## IGFALS (Insulin like growth factor binding protein acid labile subunit) in Felis catus

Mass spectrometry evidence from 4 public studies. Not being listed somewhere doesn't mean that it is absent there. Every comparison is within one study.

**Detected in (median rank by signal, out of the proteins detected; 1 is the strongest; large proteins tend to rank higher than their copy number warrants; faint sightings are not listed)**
- blood serum	no. 99 of 860 (2 studies, 96 to 100)
- connective tissue	no. 340 of 1800 (1 study)
- renal medulla	no. 1500 of 2400 (1 study)